**Equus caballus CHGB (chromogranin B (secretogranin 1))**

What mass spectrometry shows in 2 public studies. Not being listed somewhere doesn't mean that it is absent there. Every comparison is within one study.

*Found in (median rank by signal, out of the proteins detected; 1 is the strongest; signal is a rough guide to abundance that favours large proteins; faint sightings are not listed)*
• right atrium  #2300 of 4800 (1 study)
• left atrium  #2100 of 3500 (2 studies, 1200 to 2900)
• left ventricle  #3000 of 4500 (1 study)
• right ventricle  #3100 of 4600 (1 study)